Staphylococcus aureus SAOUHSC_02849 (Pyruvate oxidase, putative)

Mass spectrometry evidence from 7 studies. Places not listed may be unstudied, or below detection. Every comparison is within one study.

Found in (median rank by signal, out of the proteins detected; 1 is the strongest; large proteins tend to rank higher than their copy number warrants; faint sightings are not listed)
- cultured cells  #440 of 1500 (6 studies, 20 to 1100)

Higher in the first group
- Staphylococcus aureus USA300 JE2 strains grown in Mueller-Hinton broth | monensin-resistant mutant 3 vs susceptible parent strain | 2.2x (n=2)
- Staphylococcus aureus NCTC 8325 cultures in exponential growth phase | 3.13 µM I16 vs DMSO, exponential phase | 1.6x (n=3)
- Staphylococcus aureus NCTC 8325 cultures in stationary growth phase | 3.13 µM I16 vs DMSO, stationary phase | 1.8x (n=3)

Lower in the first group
- ciprofloxacin-sensitive Staphylococcus aureus (strain NCTC 8325 background) | A549 cell infection environment vs TSB medium | 1.6x (n=3)
- ciprofloxacin-resistant Staphylococcus aureus (strain NCTC 8325 background) vs ciprofloxacin-sensitive Staphylococcus aureus (strain NCTC 8325 background) | ciprofloxacin-resistant vs ciprofloxacin-sensitive strain, both in TSB medium | 1.7x (n=3)
- Staphylococcus aureus USA300 JE2 strains grown in Mueller-Hinton broth | monensin-resistant mutant 2 vs susceptible parent strain | 3.6x (n=2)
- Staphylococcus aureus USA300 JE2 strains grown in Mueller-Hinton broth | monensin-resistant mutant 4 vs susceptible parent strain | 4.5x (n=2)

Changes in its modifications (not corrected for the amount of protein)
- S572 phosphorylation (Q2FV86): Staphylococcus aureus NCTC 8325 cells | stp deletion vs wild type, both at pH 5.5 | 2.5x higher (n=4)